Homo sapiens Apelin receptor (APLNR)

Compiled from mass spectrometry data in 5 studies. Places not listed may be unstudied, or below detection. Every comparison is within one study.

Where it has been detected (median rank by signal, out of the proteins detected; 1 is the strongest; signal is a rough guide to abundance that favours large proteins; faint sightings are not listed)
- olfactory bulb: rank 2000 of 3300 (1 study)
- white matter: rank 2100 of 3600 (1 study)
- embryoid bodies: rank 3100 of 4700 (1 study)
- iPSC-derived cardiomyocytes: rank 7700 of 11000 (1 study)

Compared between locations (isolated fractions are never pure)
- extracellular vesicles isolated by density gradient from postmortem brain tissue of individuals with Alzheimer's disease | density fraction 7 (mitochondria-enriched EVs) vs fraction 4 (endo-lysosomal-enriched EVs) | 1.5× higher (n=8)